## Pseudomonas aeruginosa Large ribosomal subunit protein uL6 (rplF)

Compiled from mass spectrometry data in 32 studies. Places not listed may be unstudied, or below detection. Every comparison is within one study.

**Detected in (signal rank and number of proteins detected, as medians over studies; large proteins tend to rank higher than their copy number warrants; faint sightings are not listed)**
• cultured cells (Pseudomonas aeruginosa with Pseudomonas phage phiKZ) [rank 22 of 3000 (2 studies, 17 to 27)]
• intracellular in epithelial cells (Pseudomonas aeruginosa with Homo sapiens) [rank 41 of 4200 (1 study)]
• cultured cells (Pseudomonas aeruginosa with Pseudomonas phage WCHPA-P1) [rank 54 of 3400 (1 study)]
• cultured cells [rank 58 of 2400 (23 studies, middle half 34 to 110)]
• pellicle biofilm [rank 910 of 1800 (1 study)]

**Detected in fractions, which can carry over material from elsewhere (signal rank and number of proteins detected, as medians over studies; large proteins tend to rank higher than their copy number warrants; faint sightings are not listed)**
• cultured cells, soluble fraction [rank 30 of 2200 (1 study)]
• cultured cells, membranes [rank 36 of 2000 (2 studies, 27 to 46)]
• cultured cells, extracellular vesicles [rank 80 of 1500 (2 studies, 11 to 150)]
• cultured cells, culture medium [rank 94 of 440 (1 study)]
• cultured cells, cell surface [rank 150 of 930 (1 study)]
• cultured cells, polyphosphate granule-enriched pellet [rank 140 of 720 (1 study)]

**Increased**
• oxaborole-resistant mutant 10 vs wild type, in Pseudomonas aeruginosa cultured in LB medium to early stationary phase: 1.5x (n=4)
• nutrient-replete growth vs 48 h nitrogen starvation, in Pseudomonas aeruginosa UCBPP-PA14 cells in MOPS minimal medium: 4.7x (n=4)

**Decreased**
• 6 h vs 1 h of growth, in Pseudomonas aeruginosa PA14 liquid cultures: 3.4x (n=4)
• 10 h vs 1 h of growth, in Pseudomonas aeruginosa PA14 liquid cultures: 3.9x (n=4)